Title: Cingulin like 1 (CGNL1) in Sus scrofa

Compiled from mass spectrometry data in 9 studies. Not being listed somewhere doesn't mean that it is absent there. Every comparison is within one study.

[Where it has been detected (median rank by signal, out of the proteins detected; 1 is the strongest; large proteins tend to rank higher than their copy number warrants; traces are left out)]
* endometrium: rank 360 of 5100 (1 study)
* anterior pituitary cells: rank 750 of 6400 (1 study)
* kidney: rank 840 of 3300 (1 study)
* pancreatic ductal organoids: rank 2200 of 8300 (1 study)
* pancreas: rank 2300 of 6500 (2 studies, 2100 to 2500)
* liver: rank 2200 of 5600 (1 study)
* lung: rank 3700 of 6100 (1 study)

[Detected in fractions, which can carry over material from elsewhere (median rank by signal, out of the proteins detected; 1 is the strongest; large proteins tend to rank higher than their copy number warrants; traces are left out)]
* kidney, cytosol: rank 270 of 1600 (1 study)

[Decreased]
* cytosolic fraction of kidney from weaned piglets | antioxidant supplementation vs none, both on mycotoxin-contaminated diet | 2x (n=4)